== rsfS (Ribosomal silencing factor RsfS), Escherichia coli [P0AAT6] ==

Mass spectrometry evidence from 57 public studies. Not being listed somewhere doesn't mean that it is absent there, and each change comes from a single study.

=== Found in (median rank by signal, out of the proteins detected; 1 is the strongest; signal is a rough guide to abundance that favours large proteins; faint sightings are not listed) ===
biofilm | rank 380 of 2400 (1 study)
cultured cells (Escherichia coli with Escherichia virus T7) | rank 570 of 2700 (1 study)
cultured cells (Escherichia coli with Escherichia phage hildybeyeler) | rank 950 of 2400 (1 study)
cultured cells | rank 940 of 1900 (47 studies, middle half 600 to 1200)
cultured cells (Escherichia coli with Piromyces finnis) | rank 870 of 1600 (1 study)
cultured cells (Escherichia coli with Eggerthella lenta) | rank 840 of 1300 (1 study)

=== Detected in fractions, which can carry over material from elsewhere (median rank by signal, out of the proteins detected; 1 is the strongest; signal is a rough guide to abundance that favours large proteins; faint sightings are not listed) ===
cultured cells, 50S ribosomal subunits | rank 36 of 560 (1 study)
cultured cells, 50S ribosomal particles | rank 49 of 860 (1 study)
cultured cells, 40S particles | rank 130 of 1000 (1 study)
cultured cells, soluble high molecular weight fraction | rank 250 of 1800 (1 study)
cultured cells, soluble fraction | rank 390 of 2100 (1 study)

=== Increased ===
nitroxoline-resistant mutant M1 vs wild type, in Escherichia coli ATCC 25922 grown to early stationary phase in Mueller-Hinton broth: 3.2x (n=4)
nitroxoline-resistant mutant M7 vs wild type, in Escherichia coli ATCC 25922 grown to early stationary phase in Mueller-Hinton broth: 1.5x (n=4)
nitroxoline-resistant mutant M10 vs wild type, in Escherichia coli ATCC 25922 grown to early stationary phase in Mueller-Hinton broth: 2x (n=4)
5x rnpA49 amplification vs rnpA49 parent, both at 30 C, in Escherichia coli K-12 MG1655 cultures: 1.5x (n=2)
corramycin (0.125x MIC) vs DMSO, in Escherichia coli ATCC 25922 cells grown in LB to early stationary phase: 1.7x (n=4)
glucose plus casamino acids vs glucose only, strain LY177, in Escherichia coli cells grown in M9 minimal medium: 1.8x (n=3)
EPEC-0 infection (2 h) vs uninfected, in human SNU-C5 colorectal cancer cells: 6.4x (n=2)
EPEC-1 infection (2 h) vs uninfected, in human SNU-C5 colorectal cancer cells: 28x (n=2)
EPEC-2 infection (2 h) vs uninfected, in human SNU-C5 colorectal cancer cells: 23x (n=2)
EPEC-1 TirAA infection (2 h) vs uninfected, in human SNU-C5 colorectal cancer cells: 33x (n=2)

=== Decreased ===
90 min outgrowth vs stationary phase (0 min), in Escherichia coli K-12 cells growing in LB: 3.6x (n=2)
40S particles vs 50S particles, both in rneΔMTS strain, in 40S particles from sucrose gradients of Escherichia coli K-12 cells vs 50S ribosomal particles from sucrose gradients of Escherichia coli K-12 cells: 8.3x (n=4)
hfq deletion vs wild type, in Escherichia coli K-12 MG1655 cells grown in Gutnick minimal medium and nitrogen-starved for 24 h: 1.7x (n=3)
5x rnpA49 amplification vs rnpA49 parent, both at 40 C, in Escherichia coli K-12 MG1655 cultures: 2.9x (n=2)
evolved K4Me1 vs K4e parental strain, during mevalonate production, in engineered formatotrophic Escherichia coli K4 strains carrying the mevalonate pathway plasmid: quantified only in K4e parent (n=4)
evolved K4Me2 vs K4e parental strain, during mevalonate production, in engineered formatotrophic Escherichia coli K4 strains carrying the mevalonate pathway plasmid: quantified only in K4e parent (n=4)
Resc4 expression vs natural metC expression, in soluble fraction of E. coli delta metC cells grown in minimal medium to stationary phase: 2.3x (n=3)

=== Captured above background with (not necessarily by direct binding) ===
Resc4 pull-down vs column without bait, in soluble lysate of Escherichia coli on Ni-NTA columns: quantified only in Resc4 bait (n=2)